ribH (6,7-dimethyl-8-ribityllumazine synthase), Pseudomonas putida

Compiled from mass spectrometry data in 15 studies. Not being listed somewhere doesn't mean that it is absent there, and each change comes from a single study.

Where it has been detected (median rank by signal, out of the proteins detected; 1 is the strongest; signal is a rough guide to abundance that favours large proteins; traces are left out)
- cultured cells | rank 270 of 1900 (14 studies, middle half 230 to 340)

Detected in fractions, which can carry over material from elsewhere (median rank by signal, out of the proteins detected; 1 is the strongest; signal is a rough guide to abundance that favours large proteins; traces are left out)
- cultured cells, membranes | rank 490 of 2400 (1 study)

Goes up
- engineered Pseudomonas putida KT2440 strain grown in M9 minimal medium | p-coumarate added to D-alanine and L-malate vs D-alanine and L-malate alone | 2.7× (n=3)
- Pseudomonas putida KT2440 wild-type cells carrying plasmid pTE518 | 1 g/L isoprenol vs glucose | 1.8× (n=2)
- Pseudomonas putida KT2440 carrying an empty vector | 1 g/L isoprenol vs no isoprenol | 1.9× (n=4)